SESTD1 (SEC14 domain and spectrin repeat-containing protein 1) in Homo sapiens [Q86VW0]

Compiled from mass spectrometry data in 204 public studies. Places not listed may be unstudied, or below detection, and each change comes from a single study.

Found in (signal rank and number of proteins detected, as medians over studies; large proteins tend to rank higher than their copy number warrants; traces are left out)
• iPSC-derived dopaminergic neurons | #1500 of 8800 (1 study)
• iPSC-derived neural cells | #1500 of 8300 (1 study)
• testis | #790 of 2000 (1 study)
• iPSC-derived neuronal cells | #1600 of 7600 (1 study)
• cortical plate | #1000 of 2600 (1 study)
• induced neurons | #1600 of 5900 (5 studies, 1100 to 2200)
• iPSC-derived neurons | #1700 of 6900 (5 studies, 1100 to 2800)
• embryoid bodies | #1900 of 7200 (1 study)
• renal proximal tubular epithelial cells | #2200 of 7500 (1 study)
• soleus muscle | #1900 of 5800 (1 study)
• renal proximal tubular epithelial cells (Homo sapiens with BK polyomavirus) | #2200 of 7500 (1 study)
• prefrontal cortex | #2400 of 8500 (1 study)
• neurons | #2000 of 5800 (1 study)
• midbrain organoids | #1800 of 4400 (2 studies, 1300 to 2400)
• hippocampus | #2200 of 5300 (1 study)
• cortical organoids | #2100 of 4900 (4 studies, 1300 to 2500)
• LS1034 cells | #2700 of 7900 (1 study)
• double-positive cells | #2300 of 5800 (1 study)
• platelets | #1900 of 3500 (2 studies, 1700 to 2100)
• CA1 region of hippocampus | #2400 of 5300 (1 study)
• MAST109 cells | #3100 of 8700 (1 study)
• medulloblastoma tumor | #3000 of 8300 (1 study)
• brain | #2400 of 4900 (2 studies, 2000 to 2700)
• iPSC-derived midbrain dopaminergic neurons | #2800 of 6800 (2 studies, 2600 to 3000)
• KCNR cells | #3200 of 8700 (1 study)
• perirhinal cortex | #2400 of 4900 (1 study)
• foreskin fibroblasts | #2900 of 7200 (1 study)
• neural progenitor cells | #3000 of 7300 (3 studies, 2600 to 4600)
• Mast97 cells | #3400 of 8700 (1 study)
• ovarian clear cell carcinoma cells | #2900 of 6100 (1 study)
• entorhinal cortex | #2600 of 4800 (1 study)
• synovial membrane | #3100 of 7000 (1 study)
• bone marrow mesenchymal stromal cells | #2900 of 5800 (1 study)
• brain organoids (Homo sapiens with Oropouche virus) | #2800 of 5200 (1 study)
• medulloblastoma | #3300 of 7700 (2 studies, 3000 to 3700)
• HFFF-TERT fibroblasts (Homo sapiens with human cytomegalovirus) | #3300 of 7300 (1 study)
• white matter | #3200 of 6900 (1 study)
• temporal cortex | #2700 of 4800 (2 studies, 2300 to 3100)
• frontal cortex | #2300 of 3300 (1 study)
• synovial fibroblasts | #3100 of 6000 (1 study)
• iPSC-derived cortical neurons | #3000 of 5500 (2 studies, 1800 to 4100)
• HPAC cells | #3100 of 6100 (1 study)
• T-REx-293 cells | #3800 of 8900 (1 study)
• WM239A cells | #3500 of 7200 (1 study)
• mesangial cells | #3400 of 6800 (1 study)
• telencephalic organoids | #3200 of 5900 (1 study)
• cardiac organoids | #3400 of 6600 (1 study)
• temporal artery | #2700 of 4200 (1 study)
• Ishikawa cells | #3100 of 5400 (2 studies, 2700 to 3600)
• brainstem | #2700 of 4000 (1 study)
• subcutaneous adipose tissue | #3000 of 4800 (2 studies, 2500 to 3500)
• pluripotent stem cell-derived neurons | #2800 of 4100 (1 study)
• trophectoderm-like cells | #4100 of 8600 (1 study)
• substantia nigra | #3200 of 5200 (1 study)
• iPSC-derived cardioids | #3000 of 4600 (1 study)
• cerebral organoids | #3900 of 7500 (3 studies, 2600 to 4200)
• A549-ACE2 cells | #3500 of 6300 (1 study)
• AsPC-1 cells | #3700 of 6700 (1 study)
• OECM-1 cells | #3700 of 6700 (1 study)
• neural stem cells | #4100 of 8400 (2 studies, 3000 to 5200)
• HFFF-TERT fibroblasts (Homo sapiens with Human betaherpesvirus 5) | #4000 of 7800 (1 study)
• IGROV1 cells | #3300 of 5200 (1 study)
• dermal fibroblasts | #3800 of 7200 (2 studies, 2400 to 5300)
• Calu-3 cells (Homo sapiens with Severe acute respiratory syndrome coronavirus 2) | #3900 of 7500 (2 studies, 3300 to 4600)
• cerebral cortex | #3600 of 6200 (2 studies, 2700 to 4400)
• SH-SY5Y cells | #4100 of 8000 (10 studies, middle half 3600 to 4900)
• lentoid bodies | #4300 of 8700 (1 study)
• MRC-5 cells (Homo sapiens with Simian adenovirus Y25 with Severe acute respiratory syndrome coronavirus 2) | #3600 of 5900 (1 study)
• A549-ACE2 cells (Homo sapiens with Severe acute respiratory syndrome coronavirus 2) | #3800 of 6300 (1 study)
• urothelial cells (Homo sapiens with BK polyomavirus) | #4100 of 7500 (1 study)
• cultured adipocytes | #3700 of 6000 (1 study)
• BT-549 cells | #4100 of 7500 (1 study)
• MRC-5 cells | #3700 of 5900 (1 study)
• valve interstitial cells | #4200 of 7600 (1 study)
• A-498 cells | #4200 of 7400 (1 study)
• kidney tubular epithelial cells | #4600 of 9200 (1 study)
• hESC-derived organoids | #4100 of 7200 (1 study)
• cultured breast cell line | #4100 of 6900 (1 study)
• germinal vesicle oocytes | #3800 of 6000 (1 study)
• embryonic stem cells | #4600 of 9000 (3 studies, 4200 to 4800)
• urothelial cells | #4200 of 7500 (1 study)
• kidney tubules | #3400 of 5000 (1 study)
• thoracic aorta | #4100 of 6800 (1 study)
• kidney | #4000 of 6400 (1 study)
• HepG2 cells | #4400 of 7800 (12 studies, middle half 3800 to 4800)
• skin fibroblasts | #4300 of 7300 (2 studies, 3600 to 4900)
• Huh7 cells | #4900 of 9800 (3 studies, 4500 to 6400)
• mesenchymal stem cells | #4100 of 6900 (2 studies, 3200 to 5000)
• articular chondrocytes | #4200 of 7200 (1 study)
• 2-cell embryo | #3900 of 6100 (1 study)
• luminal progenitor cells | #3800 of 5800 (1 study)
• NCI-H1568 cells | #4300 of 7200 (1 study)
• lung | #5100 of 9800 (2 studies, 4800 to 5400)
• fibroblasts (Homo sapiens with Murine respirovirus) | #4400 of 7300 (1 study)
• fibroblasts | #4400 of 7300 (1 study)
• osteoblasts | #4400 of 7100 (1 study)
• U2OS cells | #4500 of 7600 (3 studies, 3900 to 5100)
• brain endothelial cells | #4800 of 8500 (1 study)
• pericytes (Homo sapiens with Human immunodeficiency virus 1 with Severe acute respiratory syndrome coronavirus 2) | #4200 of 6500 (1 study)
• blood outgrowth endothelial cells | #4800 of 8300 (1 study)
• pericytes | #4300 of 6500 (1 study)
• placenta barrier model | #4400 of 7000 (1 study)
• endothelial colony forming cells | #4900 of 8300 (1 study)
• aortic endothelial cells | #5000 of 8600 (1 study)
• iPSC-derived cardiomyocytes | #5100 of 8800 (2 studies, 4300 to 5900)
• 1321N1 cells | #5600 of 11000 (1 study)
• RKO cells | #4600 of 7000 (1 study)
• HEK293T cells | #4900 of 8100 (6 studies, 2700 to 5700)
• THP-1 macrophages | #4600 of 7100 (1 study)
• pericytes (Homo sapiens with Severe acute respiratory syndrome coronavirus 2) | #4400 of 6500 (1 study)
• dermal microvascular endothelial cells | #4400 of 6500 (1 study)
• induced pluripotent stem cells | #4900 of 7900 (7 studies, 2500 to 6300)
• hepatic stellate cells | #4400 of 6400 (1 study)
• HAP1 cells | #4800 of 7400 (4 studies, 4400 to 5000)
• A549 cells | #4900 of 7900 (3 studies, 2900 to 5800)
• Ewing sarcoma cells | #4700 of 7300 (1 study)
• liver endothelial cells | #5100 of 8400 (1 study)
• SW1990 cells | #4700 of 7000 (1 study)
• ARPE-19 cells | #5100 of 8300 (1 study)
• cardiac endothelial cells | #5100 of 8400 (1 study)
• MEL202 R625G-DEG cells | #5000 of 7900 (1 study)
• lung endothelial cells | #5200 of 8500 (1 study)
• SUM159PT cells | #4800 of 7200 (1 study)
• iPSC-derived cardiac cells | #4700 of 6800 (1 study)
• bone marrow mesenchymal stem cells | #4800 of 7100 (1 study)
• iPSC-derived macrophages | #5500 of 9100 (1 study)
• osteosarcoma cells | #4900 of 7100 (1 study)
• HUVEC | #5500 of 8900 (2 studies, 4700 to 6300)
• THP-1 macrophages (Homo sapiens with Vaccinia virus) | #5000 of 7200 (1 study)
• KBM-7 cells | #5100 of 7500 (1 study)
• MDA-MB-468 cells | #5600 of 8800 (2 studies, 4600 to 6600)
• kidney endothelial cells | #5600 of 8500 (1 study)
• iPSC-derived astrocytes (Homo sapiens with JC polyomavirus) | #5300 of 7600 (1 study)
• LPS141 cells | #5600 of 8200 (1 study)
• HEK293 cells | #5800 of 8700 (5 studies, 2700 to 7400)
• Merkel cell carcinoma xenograft tumor (Homo sapiens with Mus musculus) | #6900 of 11000 (1 study)
• NCI-H660 cells | #6600 of 9500 (1 study)
• LS180 cells | #7200 of 11000 (1 study)
• SK-MEL-28 cells | #7400 of 11000 (1 study)

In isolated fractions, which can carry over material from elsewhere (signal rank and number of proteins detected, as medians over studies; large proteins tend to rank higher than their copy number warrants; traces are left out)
• brain white matter, myelin | #930 of 4600 (1 study)
• spinal cord, synaptoneurosomes | #1500 of 5500 (1 study)
• angular gyrus, sarkosyl-insoluble fraction | #2100 of 7500 (1 study)

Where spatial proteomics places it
• cytosol | HEK293 cells, SGBS adipocytes
• cytosol, including cytoskeleton | HCC827 cells

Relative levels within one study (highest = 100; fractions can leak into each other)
• HCC1569 cells 100, HCC1187 cells 89, HCC70 cells 79, MCF7 cells 69, down to LCC2 cells 46
• SUM149PT cells 100, CAL-51 cells 88, HCC1143 cells 80, MDA-MB-157 cells 72, down to T47D cells 38
• HCC2157 cells 100, MDA-MB-468 cells 77, BT-549 cells 74, SUM185PE cells 67, down to MDA-MB-453 cells 54
• induced pluripotent stem cells 100, RKO cells 47, HT-29 cells 33
• Hep3B cells 100, HepG2 cells 72, PLC/PRF/5 cells 65, Huh7 cells 63, down to PH5CH hepatocytes 12
• HPAC cells 100, AsPC-1 cells 75, SW1990 cells 36, Panc 10.05 cells 10, down to PANC-1 cells 9
• Hep3B cells 100, HepG2 cells 72, PLC/PRF/5 cells 65, Huh7 cells 64, down to PH5CH-LTm cells 2
• fractions of neural stem cells: cytosol 100, whole 85, nucleus 29

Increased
• human ASC/TERT1 adipose-derived mesenchymal stem cells carrying an empty vector | osteogenic induction for 14 days vs growth medium (day 0), mock control cells | 1.8× (n=3)
• human ASC/TERT1 adipose-derived mesenchymal stem cells carrying a control shRNA vector | osteogenic induction for 14 days vs growth medium (day 0), control shRNA cells | 2× (n=3)
• 10-week cortical organoids differentiated from human induced pluripotent stem cells vs human induced pluripotent stem cells (UCLiOO017-A-1 line) | cortical organoids (IDMA medium) vs undifferentiated iPSCs | 10× (n=3)
• 10-week cortical organoids differentiated from human induced pluripotent stem cells vs human induced pluripotent stem cells (UCLiOO017-A-1 line) | cortical organoids (BrainPhys medium) vs undifferentiated iPSCs | 6.5× (n=3)
• human neural stem cells differentiated in culture for 14 days vs human neural stem cells in culture | 14 days of differentiation (PBS) vs undifferentiated | 2× (n=3)
• embryoid bodies differentiated from human hi12 iPSCs vs human hi12 induced pluripotent stem cells | embryoid bodies vs iPSCs | 1.3× (n=3)
• human HEK293T cells | chronic heat stress 39 °C for 4 days vs 37 °C, Hsp90α knockout | 1.5× (n=3)
• human HEK293T cells | chronic heat stress 39 °C for 4 days vs 37 °C, Hsp90β knockout | 1.6× (n=3)
• human hiPSC-derived Ngn2-induced neurons vs human hiPSCs | Ngn2-induced neurons (18 days) vs hiPSCs | 8.7× (n=2)
• H9 human embryonic stem cells differentiating into induced neurons by NGN2 induction | day 4 vs day 0 of neuronal differentiation | 1.6× (n=2)
• H9 human embryonic stem cells differentiating into induced neurons by NGN2 induction | day 6 vs day 0 of neuronal differentiation | 1.9× (n=2)
• H9 human embryonic stem cells differentiating into induced neurons by NGN2 induction | day 8 vs day 0 of neuronal differentiation | 1.7× (n=2)
• H9 human embryonic stem cells differentiating into induced neurons by NGN2 induction | day 10 vs day 0 of neuronal differentiation | 2× (n=2)
• H9 human embryonic stem cells differentiating into induced neurons by NGN2 induction | day 12 vs day 0 of neuronal differentiation | 2.6× (n=2)
• human iPSC-derived NGN2-induced glial-free excitatory neurons (igNeurons) differentiated from iPSCs | 9 days of differentiation vs undifferentiated iPSCs | 7.9× (n=3)
• human iPSC-derived NGN2-induced glial-free excitatory neurons (igNeurons) differentiated from iPSCs | day 40 neurons vs undifferentiated iPSCs | 10× (n=3)
• human iPSC-derived cells carrying doxycycline-inducible NGN2, cultured feeder-free | day 7 of neuronal induction vs undifferentiated iPSCs | 5.2× (n=3)
• human iPSC-derived cells carrying doxycycline-inducible NGN2, cultured feeder-free | day 14 of neuronal induction vs undifferentiated iPSCs | 5.9× (n=3)
• human KOLF2.1J iPSCs differentiated into neurons in culture | day 3 of neuronal differentiation vs undifferentiated iPSCs | 1.6× (n=5)
• human KOLF2.1J iPSCs differentiated into neurons in culture | day 7 of neuronal differentiation vs undifferentiated iPSCs | 3.3× (n=5)
• human KOLF2.1J iPSCs differentiated into neurons in culture | day 10 of neuronal differentiation vs undifferentiated iPSCs | 4.5× (n=5)
• human KOLF2.1J iPSCs differentiated into neurons in culture | day 14 of neuronal differentiation vs undifferentiated iPSCs | 5.4× (n=5); this study has 2 more such comparisons
• human NGN3-inducible iPSC-derived neurons (NGN3m line) differentiated in culture | day 5 vs day 3 of doxycycline-induced NGN3 differentiation | quantified only in Day 5 (n=3)
• human jejunal enteroids derived from adult stem cells | apical-out suspension culture vs Matrigel culture, both in differentiation medium for 6 days | 2.1× (n=4)
• human LUHMES cells differentiated towards neurons in culture | day 15 of differentiation vs day 0, wild type | 6.3× (n=3)
• human iPSC-derived patterned motor neurons | differentiation time point 10 vs time point 1 | 4.1× (n=2)
• human PSN1 pancreatic cancer cells | JNJ-64619178 plus indisulam (96 h) vs DMSO | 1.8× (n=8)
• human SH-SY5Y neuroblastoma cells | differentiated vs undifferentiated, wild type | 1.7× (n=3)
• human pluripotent stem cells differentiating into cerebral organoids | 4 days vs 0 min of differentiation | 1.5× (n=4)
• human pluripotent stem cells differentiating into cerebral organoids | 8 days vs 0 min of differentiation | 1.4× (n=4)
• intact dorsal forebrain-enriched telencephalic organoids grown from human H9 embryonic stem cells | day 90 vs day 60 | 1.4× (n=3)

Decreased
• cultured human cells | covalent PIN1 inhibitor CL41 vs DMSO | 1.4× (n=2)
• cultured human cells | FBL knockdown vs scrambled control, 96 h | 1.4× (n=3)
• human HCCLM3 hepatocellular carcinoma cells | TGFB1 (10 ng/mL, 48 h) vs untreated | quantified only in untreated (n=3)
• human HCT116 colorectal cancer cells | BRG1 knockout after 8 months vs early time point | 2.1× (n=2)
• human HEK293 cells | BI03058451 (1 µM, 24 h) vs DMSO | 1.3× (n=3)
• human HEK293 cells | cycloheximide (100 µg/ml, 24 h) vs DMSO | 1.4× (n=3)
• human HEK293 cells | CC-885 (1 µM, 24 h) vs DMSO | 1.4× (n=3)
• human HEK293 wild-type cells | hypoxia (1% O2, 1 week) vs normoxia (21% O2) | 2.4× (n=3)
• human HEK293T cells | NDUFA8 knockout vs wild type | 4.2× (n=3)
• proliferative early-passage human IMR90 lung fibroblasts | Inflachromene (5 days) vs untreated | 1.5× (n=3)
• proliferative early-passage human IMR90 lung fibroblasts | serum starvation (0.01% FBS, 1 day) vs complete medium | 1.6× (n=3)
• human Ff-I01 iPSCs differentiated into hepatocyte-like cells in 2D culture | day 7 of differentiation vs day 0 iPSCs | 1.6× (n=3)
• human Ff-I01 iPSCs differentiated into hepatocyte-like cells in 2D culture | day 9 of differentiation vs day 0 iPSCs | 1.4× (n=3)
• human Ff-I01 iPSCs differentiated into hepatocyte-like cells in 2D culture | day 11 of differentiation vs day 0 iPSCs | 1.4× (n=3)
• human Ff-I01 iPSCs differentiated into hepatocyte-like cells in 2D culture | day 17 of differentiation vs day 0 iPSCs | 3× (n=2)
• human Ff-I01 iPSCs differentiated into hepatocyte-like cells in 2D culture | day 21 of differentiation vs day 0 iPSCs | 1.6× (n=3)
• human K029A melanoma cells | chronic BRAF-inhibitor resistant vs parental, both DMSO-treated | 1.5× (n=3)
• human MCF7 breast cancer cells | tamoxifen-resistant (TAMR) vs parental, both serum-starved and unstimulated | 2.5× (n=3)
• human MCF7 breast cancer cells | long-term estrogen-deprived (LTED) cells in their own estrogen-free medium vs parental cells in normal medium | 1.5× (n=3)
• primary human myotubes differentiated in culture from skeletal muscle myoblasts in serum-free medium | day 10 vs day 1 of differentiation, with IGF1 | 1.7× (n=4)
• hSYN1::dTomato-positive cells FACS-sorted from telencephalic organoids grown from human H9 dual reporter stem cells | day 120 vs day 40 in hSYN1::dTomato+ neurons | 1.4× (n=3)
• human OMM2.5 uveal melanoma cells expressing Cas9 with a doxycycline-inducible CDS2 sgRNA | doxycycline-induced CDS2 knockout vs DMSO vehicle | 2.3× (n=3)
• pancreatic cells differentiated in vitro from human embryonic stem cell line HUES8 | day 59 duct-like organoids vs day 13 pancreatic progenitors | 2.2× (n=3)
• human PaTu-8988T pancreatic cancer cells | 5 uM brequinar (24 h) vs DMSO | 1.4× (n=3)
• human PC3 cells | compound T (48 h) vs DMSO | 1.8× (n=3)
• in vitro differentiated human SGBS adipocytes | 10 µM TBBPA vs DMSO (8 days) | 1.8× (n=4)
• human SH-SY5Y neuroblastoma cells | differentiation for 10 days vs undifferentiated, wild type | 1.8× (n=3)
• PMA-differentiated human THP-1 macrophages | MVA infection (12 h) vs mock-infected (12 h) | 1.5× (n=2)
• human naive pluripotent stem cells differentiated in 2D culture toward trophectoderm | 2% DMSO vs N2B27 medium without DMSO | 1.9×
• primary human umbilical vein endothelial cells (HUVEC) | 1 mM glyoxal (48 h) vs untreated | 1.5× (n=4)
• human UM-Chor1 chordoma cells expressing Cas9 | TBXT-inhibiting DARPin D4 vs control DARPin E3_5, both with non-targeting sgRNA | 3.6× (n=3)
• human UM-Chor1 chordoma cells expressing Cas9 | TBXT-inhibiting DARPin D4 vs control DARPin E3_5, both with IGFBP3 knockout | 1.8× (n=3)

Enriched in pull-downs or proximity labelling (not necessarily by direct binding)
• anti-EGFP pull-downs from human HEK293T cells | EGFP-SEPT6 with RID-CA pull-down vs empty vector control | quantified only in SEPT6 + RID-CA (n=3)

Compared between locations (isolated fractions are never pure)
• microdissected layers of human developing neocortex | cortical plate vs ventricular zone | 5.1× higher (n=4, technical repeats)
• human HEK293T cells expressing cleavable epitope-tagged REEP5 | microsomes vs cell lysate | 1.5× lower (n=3)
• human HEK293T cells expressing cleavable epitope-tagged SEC61b | microsomes vs cell lysate | 1.4× lower (n=3)
• Homo sapiens | HepG2 cells vs PH5CH hepatocytes | 5.9× higher (n=3)
• Homo sapiens | HT-29 cells vs iPSCs | 3× lower (n=3)
• Homo sapiens iPSC-derived cortical neurons | neurites vs somata, wild-type ZNF804A | 1.6× higher (n=5)
• human neural stem cells | nucleus vs whole cell input | 2.7× lower (n=4)
• human neural stem cells | nucleus vs cytosol | 3.2× lower (n=4)
• Homo sapiens | hSYN1::dTomato+ neurons vs SOX2::EGFP+ progenitors at day 40 | 1.5× higher (n=3)
• Homo sapiens | hSYN1::dTomato+ neurons vs SOX2::EGFP+ progenitors at day 60 | 1.9× higher (n=3)
• Homo sapiens | hSYN1::dTomato+ neurons vs SOX2::EGFP+ progenitors at day 90 | 1.3× higher (n=3)
• Homo sapiens | RKO cells vs iPSCs | 2.2× lower (n=3)
• Homo sapiens | whole adipose tissue vs stromal vascular fraction | 1.6× higher (n=7)